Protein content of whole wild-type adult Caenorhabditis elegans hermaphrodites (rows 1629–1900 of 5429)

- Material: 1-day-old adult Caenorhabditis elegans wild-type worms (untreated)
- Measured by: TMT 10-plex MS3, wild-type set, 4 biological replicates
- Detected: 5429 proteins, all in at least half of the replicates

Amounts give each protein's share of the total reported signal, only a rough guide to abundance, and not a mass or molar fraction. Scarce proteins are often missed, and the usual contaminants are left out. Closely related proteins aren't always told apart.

1629. CELE_F32A5.8 – DeHydrogenases, Short chain [0.016%]
1630. tep-1 – TEP (ThiolEster containing Protein) [0.016%]
1631. emb-5 – Suppressor of Ty 6 homolog [0.016%]
1632. cnx-1 – Calnexin [0.016%]
1633. eppl-1 – Ethanolamine-phosphate phospho-lyase homolog 1 [0.016%]
1634. F37F2.2 – Probable signal recognition particle 19 kDa protein [0.016%]
1635. CELE_ZK546.2 – Uncharacterized protein [0.016%]
1636. Y18D10A.9 – Probable cytosolic iron-sulfur protein assembly protein CIAO1 homolog [0.016%]
1637. sec-24.2 – Yeast SEC homolog [0.016%]
1638. CELE_Y105E8A.25 – DH domain-containing protein [0.016%]
1639. tiar-2 – TIA-1/TIAL RNA binding protein homolog [0.016%]
1640. ttx-7 – Inositol monophosphatase ttx-7 [0.016%]
1641. prx-3 – PeRoXisome assembly factor [0.016%]
1642. pqn-53 – Prion-like-(Q/N-rich)-domain-bearing protein [0.016%]
1643. hrpf-1 – HnRNP F homolog [0.016%]
1644. piit-1 – Protease Inhibitor I2 (Two) [0.016%]
1645. pfn-2 – Profilin-2 [0.016%]
1646. swsn-2.2 – SWI/SNF chromatin-remodeling accessory subunit 2 [0.016%]
1647. nova-1 – NOVA kh (KH) homology domain homolog [0.016%]
1648. cogc-1 – Conserved oligomeric Golgi complex subunit 1 [0.016%]
1649. F54A3.5 – MICOS complex subunit Mic10 [0.016%]
1650. ncx-1 – Na/Ca eXchangers [0.016%]
1651. hgrs-1 – Hepatocyte Growth factor-Regulated TK Substrate (HRS) family [0.016%]
1652. C23H3.2 – DUF3810 domain-containing protein [0.016%]
1653. C17C3.1 – Palmitoyl-CoA hydrolase [0.016%]
1654. gfat-2 – Glutamine-Fructose 6-phosphate AminoTransferase homolog [0.016%]
1655. let-2 – Collagen alpha-2(IV) chain [0.016%]
1656. pbs-1 – Proteasome subunit beta type [0.016%]
1657. ads-1 – Alkyldihydroxyacetonephosphate synthase [0.016%]
1658. mel-28 – Protein mel-28 [0.016%]
1659. kin-19 – Casein kinase I isoform alpha [0.016%]
1660. C33F10.14 – Protein HTATIP2 [0.016%]
1661. CELE_T23G7.3 – G-patch domain-containing protein [0.016%]
1662. let-268 – Multifunctional procollagen lysine hydroxylase and glycosyltransferase [0.016%]
1663. let-858 – Pre-mRNA-splicing factor CWC22 homolog [0.016%]
1664. CELE_F58A6.1 – Delta(3,5)-Delta(2,4)-dienoyl-CoA isomerase, mitochondrial [0.016%]
1665. nubp-1 – Cytosolic Fe-S cluster assembly factor NUBP1 homolog [0.016%]
1666. CELE_T04A8.7 – 1,4-alpha-glucan branching enzyme [0.016%]
1667. CELE_ZC477.3 – Coiled-coil domain-containing protein 51 [0.016%]
1668. B0303.11 – Solute carrier family 12 protein B0303.11 [0.016%]
1669. C44B7.7 – gamma-glutamylcyclotransferase [0.016%]
1670. spl-1 – Sphingosine-1-phosphate lyase [0.016%]
1671. acs-1 – Fatty Acid CoA Synthetase family [0.016%]
1672. smo-1 – Small ubiquitin-related modifier [0.016%]
1673. mrpl-37 – Mitochondrial Ribosomal Protein, Large [0.016%]
1674. C25A1.4 – RRM domain-containing protein [0.016%]
1675. ergo-1 – Piwi-like protein ergo-1 [0.016%]
1676. tre-3 – Trehalase [0.016%]
1677. faah-3 – Fatty Acid Amide Hydrolase homolog [0.016%]
1678. tin-10 – Mitochondrial import inner membrane translocase subunit Tim10 [0.016%]
1679. K02F3.2 – Probable calcium-binding mitochondrial carrier K02F3.2 [0.016%]
1680. C27A7.5 – asparaginase [0.016%]
1681. CELE_T24B8.7 – Ubiquitin carboxyl-terminal hydrolase [0.016%]
1682. cdd-1 – Cytidine deaminase [0.016%]
1683. F27D4.4 – Zinc finger CCCH domain-containing protein 15 homolog [0.016%]
1684. gst-10 – Glutathione S-transferase P 10 [0.016%]
1685. CELE_ZK829.7 – Enoyl reductase (ER) domain-containing protein [0.016%]
1686. nol-10 – NucleOLar protein [0.016%]
1687. CELE_ZK1010.2 – DUF155 domain-containing protein [0.016%]
1688. CELE_R04F11.2 – ATP synthase F(0) complex subunit e, mitochondrial [0.016%]
1689. sym-1 – SYM-1 protein [0.016%]
1690. tag-18 – Uncharacterized protein [0.016%]
1691. kgb-1 – GLH-binding kinase 1 [0.016%]
1692. C34B2.8 – NADH dehydrogenase [ubiquinone] 1 alpha subcomplex subunit 13 [0.016%]
1693. ain-1 – ALG-1 INteracting protein [0.016%]
1694. CELE_K07A12.4 – Tr-type G domain-containing protein [0.016%]
1695. CELE_T24C12.3 – Carbohydrate kinase PfkB domain-containing protein [0.016%]
1696. mans-2 – Mannosyl-oligosaccharide 1,2-alpha-mannosidase mans-2 [0.016%]
1697. cox-6A – Cytochrome c oxidase subunit 6A, mitochondrial [0.016%]
1698. egal-1 – Egalitarian protein homolog [0.016%]
1699. CELE_Y71H2AM.13 – Carboxylesterase type B domain-containing protein [0.016%]
1700. moc-3 – Adenylyltransferase and sulfurtransferase MOCS3 [0.016%]
1701. ctsa-3.1 – Serine carboxypeptidase ctsa-3.1 [0.016%]
1702. E02H1.1 – Probable dimethyladenosine transferase [0.016%]
1703. gpd-3 – Glyceraldehyde-3-phosphate dehydrogenase 3 [0.016%]
1704. gcs-1 – Glutamate--cysteine ligase [0.016%]
1705. tag-65 – SR-related CTD associated factor 6 [0.016%]
1706. msh-6 – MSH (MutS Homolog) family [0.016%]
1707. K05C4.2 – Protein jagunal homolog [0.016%]
1708. cpz-2 – CathePsin Z [0.016%]
1709. apy-1 – Apyrase apy-1 [0.016%]
1710. C18B2.3 – Uncharacterized protein [0.016%]
1711. gst-42 – Probable maleylacetoacetate isomerase [0.016%]
1712. lmd-3 – LysM Domain (Peptidoglycan binding) protein [0.016%]
1713. CELE_F48E3.4 – Peptidase S1 domain-containing protein [0.016%]
1714. ufl-1 – E3 UFM1-protein ligase 1 homolog [0.015%]
1715. C29F5.1 – START domain-containing protein [0.015%]
1716. CELE_Y55F3AR.2 – Thioredoxin domain-containing protein [0.015%]
1717. trap-1 – TRanslocon-Associated Protein [0.015%]
1718. tni-3 – Troponin I 3 [0.015%]
1719. lpin-1 – LiPIN (Mammalian lipodystrophy associated) homolog [0.015%]
1720. mog-4 – Probable pre-mRNA-splicing factor ATP-dependent RNA helicase mog-4 [0.015%]
1721. F44G4.1 – Brix domain-containing protein F44G4.1 [0.015%]
1722. aos-1 – SUMO-activating enzyme subunit aos-1 [0.015%]
1723. CELE_W02H5.8 – Triokinase/FMN cyclase [0.015%]
1724. sco-1 – SCO (Yeast Suppressor of Cytochrome Oxidase deficiency) homolog [0.015%]
1725. prp-4 – Yeast PRP (Splicing factor) related [0.015%]
1726. snb-1 – Synaptobrevin-1 [0.015%]
1727. CELE_F01F1.15 – DUF3456 domain-containing protein [0.015%]
1728. obr-3 – Oxysterol Binding protein (OSBP) Related [0.015%]
1729. his-48 – Probable histone H2B 4 [0.015%]
1730. K12H4.7 – Putative serine protease K12H4.7 [0.015%]
1731. C35D10.6 – NADP-dependent oxidoreductase domain-containing protein [0.015%]
1732. CELE_M01E11.2 – Beta-catenin-like protein 1 N-terminal domain-containing protein [0.015%]
1733. pgp-3 – Multidrug resistance protein pgp-3 [0.015%]
1734. hacd-1 – Hydroxy-Acyl-CoA Dehydrogenase [0.015%]
1735. tag-10 – Protein TolB [0.015%]
1736. cbd-1 – Chitin-binding domain protein cbd-1 [0.015%]
1737. CELE_H34C03.2 – Ubiquitin carboxyl-terminal hydrolase [0.015%]
1738. clp-1 – Calpain clp-1 [0.015%]
1739. pfs-2 – pre-mRNA 3' end processing protein pfs-2 [0.015%]
1740. mrps-2 – Mitochondrial Ribosomal Protein, Small [0.015%]
1741. dhrs-4 – Dehydrogenase/reductase SDR family member 4 [0.015%]
1742. soap-1 – Sorting Of Apical Proteins [0.015%]
1743. rpb-5 – DNA-directed RNA polymerases I, II, and III subunit RPABC1 [0.015%]
1744. cpz-1 – Cathepsin Z-1 [0.015%]
1745. CELE_R166.2 – Cleft lip and palate transmembrane protein 1 homolog [0.015%]
1746. rnp-3 – RNP (RRM RNA binding domain) containing [0.015%]
1747. aak-2 – 5'-AMP-activated protein kinase catalytic subunit alpha-2 [0.015%]
1748. vem-1 – Protein vem-1 [0.015%]
1749. rskn-2 – Putative ribosomal protein S6 kinase alpha-2 [0.015%]
1750. col-71 – Cuticle collagen 71 [0.015%]
1751. gcp-2.1 – Glutamate carboxypeptidase 2 homolog [0.015%]
1752. copz-1 – Probable coatomer subunit zeta [0.015%]
1753. CELE_Y105C5A.8 – DUF19 domain-containing protein [0.015%]
1754. CELE_Y71F9AL.12 – Increased recombination centers protein 6 [0.015%]
1755. CELE_F39B2.3 – 15-oxoprostaglandin 13-reductase [0.015%]
1756. ebp-2 – Microtubule End Binding Protein [0.015%]
1757. toca-1 – Transducer of Cdc42-dependent actin assembly protein 1 homolog [0.015%]
1758. acox-3 – Acyl-coenzyme A oxidase acox-3 [0.015%]
1759. CELE_Y56A3A.7 – Homeobox protein cut-like [0.015%]
1760. ufm-1 – Ubiquitin-fold modifier 1 [0.015%]
1761. R74.7 – Putative tRNA (cytidine(32)/guanosine(34)-2'-O)-methyltransferase [0.015%]
1762. CELE_F59A2.2 – Uncharacterized protein [0.015%]
1763. CELE_T24H7.3 – GSKIP domain-containing protein [0.015%]
1764. npp-11 – Nuclear Pore complex Protein [0.015%]
1765. unc-16 – JNK-interacting protein [0.015%]
1766. garr-1 – Probable H/ACA ribonucleoprotein complex subunit 1-like protein [0.015%]
1767. div-1 – DNA polymerase alpha subunit B [0.015%]
1768. ugt-23 – UDP-glucuronosyltransferase [0.015%]
1769. ZK1073.1 – Uncharacterized protein ZK1073.1 [0.015%]
1770. pld-1 – phospholipase D [0.015%]
1771. ostd-1 – Dolichyl-diphosphooligosaccharide--protein glycosyltransferase subunit 2 [0.015%]
1772. ndx-7 – Putative nudix hydrolase 7 [0.015%]
1773. CELE_T01B7.5 – Sas10 C-terminal domain-containing protein [0.015%]
1774. sec-20 – Yeast SEC homolog [0.015%]
1775. B0507.2 – BRO1 domain-containing protein BROX homolog [0.015%]
1776. hsp-17 – Heat Shock Protein [0.015%]
1777. gst-38 – Glutathione S-Transferase [0.015%]
1778. unc-94 – Tropomodulin [0.015%]
1779. rab-8 – RAB family [0.015%]
1780. qns-1 – Glutamine-dependent NAD(+) synthetase [0.015%]
1781. CELE_Y54E5A.5 – Polysaccharide biosynthesis domain-containing protein [0.015%]
1782. rtfo-1 – RNA polymerase-associated protein RTF1 homolog [0.015%]
1783. srp-7 – Serpin domain-containing protein [0.015%]
1784. skr-1 – Skp1-related protein [0.015%]
1785. C48B6.2 – U3 small nucleolar ribonucleoprotein protein imp3 [0.015%]
1786. CELE_F53F1.2 – NADP-dependent oxidoreductase domain-containing protein [0.015%]
1787. vacl-14 – VAC (Yeast VACuole morphology)-Like [0.015%]
1788. cpt-1 – Carnitine Palmitoyl Transferase [0.015%]
1789. puf-9 – PUF (Pumilio/FBF) domain-containing [0.015%]
1790. CELE_F41G3.6 – DUF2013 domain-containing protein [0.015%]
1791. ule-5 – Uterine Lumin Expressed/locailized [0.015%]
1792. cdc-42 – Cell division control protein 42 homolog [0.015%]
1793. mrpl-17 – Mitochondrial Ribosomal Protein, Large [0.015%]
1794. tbca-1 – Tubulin-specific chaperone A [0.015%]
1795. uri-1 – URI (Unconventional prefoldin RPB5 Interactor) homolog [0.015%]
1796. dtmk-1 – Thymidylate kinase [0.015%]
1797. CELE_F32A7.4 – Methyltransferase-like protein 17, mitochondrial [0.015%]
1798. emc-2 – EMC Endoplasmic Membrane protein Complex (Yeast EMC) homolog [0.015%]
1799. trpp-8 – Trafficking protein particle complex subunit 8 [0.015%]
1800. CELE_ZC434.9 – ShKT domain-containing protein [0.015%]
1801. nex-2 – Annexin [0.015%]
1802. CELE_ZK484.3 – Histone H1 [0.015%]
1803. CELE_D2023.6 – ABC1 atypical kinase-like domain-containing protein [0.015%]
1804. CELE_K06G5.1 – VWFA domain-containing protein [0.014%]
1805. fkb-1 – Peptidylprolyl isomerase [0.014%]
1806. ttc-7 – TeTratriCopeptide repeat domain protein related [0.014%]
1807. pmp-4 – Peroxisomal Membrane Protein related [0.014%]
1808. C24B9.3 – VWFA domain-containing protein [0.014%]
1809. CELE_R02F2.7 – Myb-binding protein 1A-like protein [0.014%]
1810. syx-7 – t-SNARE coiled-coil homology domain-containing protein [0.014%]
1811. T20B12.3 – Uncharacterized protein T20B12.3 [0.014%]
1812. nmrk-1 – Molybdopterin synthase catalytic subunit [0.014%]
1813. kin-3 – Casein kinase II subunit alpha [0.014%]
1814. CELE_K01C8.1 – L-serine deaminase [0.014%]
1815. rpn-10 – 26S proteasome non-ATPase regulatory subunit 4 [0.014%]
1816. C27B7.2 – Phospholipid scramblase [0.014%]
1817. B0495.5 – Uncharacterized protein B0495.5 [0.014%]
1818. ver-3 – Tyrosine-protein kinase receptor ver-3 [0.014%]
1819. tofu-6 – Embryonic developmental protein tofu-6 [0.014%]
1820. C05C8.7 – mannose-6-phosphate isomerase [0.014%]
1821. CELE_W07G4.3 – Protein kinase domain-containing protein [0.014%]
1822. kin-29 – Serine/threonine-protein kinase kin-29 [0.014%]
1823. icd-2 – Nascent polypeptide-associated complex subunit alpha [0.014%]
1824. ctc-2 – Cytochrome c oxidase subunit 2 [0.014%]
1825. lars-2 – Leucyl Amino-acyl tRNA Synthetase [0.014%]
1826. aprt-1 – Adenine phosphoribosyltransferase [0.014%]
1827. nlp-24 – Neuropeptide-Like Protein [0.014%]
1828. npp-24 – Protein npp-24 [0.014%]
1829. rnp-7 – RNP (RRM RNA binding domain) containing [0.014%]
1830. ran-5 – Associated with RAN (Nuclear import/export) function [0.014%]
1831. C08B6.8 – Probable oligoribonuclease [0.014%]
1832. ndus-8 – Probable NADH dehydrogenase [ubiquinone] iron-sulfur protein 8, mitochondrial [0.014%]
1833. cah-3 – Putative carbonic anhydrase 3 [0.014%]
1834. CELE_F56C9.6 – ZM domain-containing protein [0.014%]
1835. CELE_F57C2.5 – Strictosidine synthase conserved region domain-containing protein [0.014%]
1836. CELE_T22H9.1 – rRNA biogenesis protein RRP36 [0.014%]
1837. sec-16A.1 – Protein transport protein sec-16A.1 [0.014%]
1838. C36B7.6 – Cleft lip and palate transmembrane protein 1 homolog [0.014%]
1839. rsl-24D1 – Probable ribosome biogenesis protein RLP24 [0.014%]
1840. pho-1 – Intestinal acid phosphatase [0.014%]
1841. tgt-2 – Queuine tRNA-ribosyltransferase accessory subunit 2 [0.014%]
1842. CELE_T20G5.9 – Partner of Y14 and mago [0.014%]
1843. ufd-3 – Ubiquitin fusion degradation protein 3 homolog [0.014%]
1844. CELE_Y48E1B.2 – G domain-containing protein [0.014%]
1845. smc-5 – Structural maintenance of chromosomes protein 5 [0.014%]
1846. pqn-52 – Prion-like-(Q/N-rich)-domain-bearing protein [0.014%]
1847. C48B4.10 – Uncharacterized protein C48B4.10 [0.014%]
1848. CELE_Y47D9A.1 – Nucleotidyl transferase domain-containing protein [0.014%]
1849. asg-1 – Probable ATP synthase subunit g 1, mitochondrial [0.014%]
1850. aly-1 – Ref/ALY RNA export adaptor family [0.014%]
1851. let-70 – Ubiquitin-conjugating enzyme E2 2 [0.014%]
1852. lin-53 – Probable histone-binding protein lin-53 [0.014%]
1853. C38H2.2 – Glycoprotein-N-acetylgalactosamine 3-beta-galactosyltransferase 1 [0.014%]
1854. mrps-23 – Small ribosomal subunit protein mS23 [0.014%]
1855. CELE_F13H8.2 – Small-subunit processome Utp12 domain-containing protein [0.014%]
1856. ptc-1 – Protein patched homolog 1 [0.014%]
1857. C29F3.7 – CUB-like domain-containing protein [0.014%]
1858. rps-23 – Small ribosomal subunit protein uS12 [0.014%]
1859. nfx-1 – Transcriptional repressor NF-X1 homolog [0.014%]
1860. asp-13 – ASpartyl Protease [0.014%]
1861. CELE_R12E2.13 – MIR domain-containing protein [0.014%]
1862. CELE_Y82E9BR.14 – Uncharacterized protein [0.014%]
1863. homt-1 – Alpha N-terminal protein methyltransferase 1 [0.014%]
1864. CELE_Y10G11A.1 – 5'-nucleotidase [0.014%]
1865. CELE_Y48C3A.14 – DNA topoisomerase [0.014%]
1866. sec-6 – Exocyst complex component 3 [0.014%]
1867. dhod-1 – Dihydroorotate dehydrogenase (quinone), mitochondrial [0.014%]
1868. C48E7.1 – Uncharacterized protein [0.014%]
1869. twk-18 – TWiK family of potassium channels protein 18 [0.014%]
1870. CELE_F38A5.2 – TraB domain-containing protein [0.014%]
1871. F54D1.6 – Uncharacterized protein F54D1.6 [0.014%]
1872. sftb-2 – Splicing Factor ThreeB (3b) Subunit homolog [0.014%]
1873. K02C4.3 – Probable ubiquitin carboxyl-terminal hydrolase K02C4.3 [0.014%]
1874. ugt-47 – Putative UDP-glucuronosyltransferase ugt-47 [0.014%]
1875. fbxl-3 – Putative RNA-binding protein EEED8.10 [0.014%]
1876. CELE_F09E5.11 – Transmembrane protein 199 [0.014%]
1877. C37H5.13 – Acyl-coenzyme A thioesterase 8 [0.014%]
1878. glrx-3 – Glutaredoxin 3 [0.014%]
1879. perm-2 – PERMeable eggshell [0.014%]
1880. prp-31 – Yeast PRP (Splicing factor) related [0.014%]
1881. CELE_F07A11.4 – Ubiquitin carboxyl-terminal hydrolase [0.014%]
1882. npl-4.1 – Nuclear protein localization protein 4 homolog 1 [0.014%]
1883. CELE_F46G10.1 – BTB domain-containing protein [0.014%]
1884. hpo-34 – ZM domain-containing protein [0.014%]
1885. CELE_K02D7.1 – Purine nucleoside phosphorylase [0.014%]
1886. CELE_F56D5.3 – NADH:flavin oxidoreductase/NADH oxidase N-terminal domain-containing protein [0.014%]
1887. sod-2 – Superoxide dismutase [Mn] 1, mitochondrial [0.014%]
1888. B0024.10 – TUG ubiquitin-like domain-containing protein [0.014%]
1889. CELE_F25E2.2 – Abnormal cell migration protein 18-like fibronectin type I domain-containing protein [0.014%]
1890. C44E4.5 – NudC domain-containing protein 1 [0.014%]
1891. acl-7 – ACyLtransferase-like [0.014%]
1892. ulp-2 – Ubiquitin-like protease 2 [0.014%]
1893. hpo-8 – Very-long-chain (3R)-3-hydroxyacyl-CoA dehydratase hpo-8 [0.014%]
1894. prx-19 – Putative peroxisomal biogenesis factor 19 [0.014%]
1895. CELE_H20J04.9 – Methyltransferase domain-containing protein [0.014%]
1896. suf-1 – SUppressor-of-Forked (Drosophila) homolog [0.014%]
1897. B0361.3 – Uncharacterized protein B0361.3 [0.014%]
1898. dod-19 – Downstream Of DAF-16 (Regulated by DAF-16) [0.014%]
1899. CELE_T10E9.3 – DOMON domain-containing protein [0.014%]
1900. ddi-1 – Protein DDI1 homolog 1 [0.014%]